## Danio rerio Afadin (afdna)

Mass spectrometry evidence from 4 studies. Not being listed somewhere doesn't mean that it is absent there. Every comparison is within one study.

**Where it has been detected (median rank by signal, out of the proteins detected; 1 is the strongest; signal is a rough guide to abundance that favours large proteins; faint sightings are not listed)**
• larva; #1900 of 6000 (1 study)
• PAC2 cells; #2000 of 6400 (1 study)
• liver; #2100 of 5200 (1 study)
• sperm; #2200 of 4700 (1 study)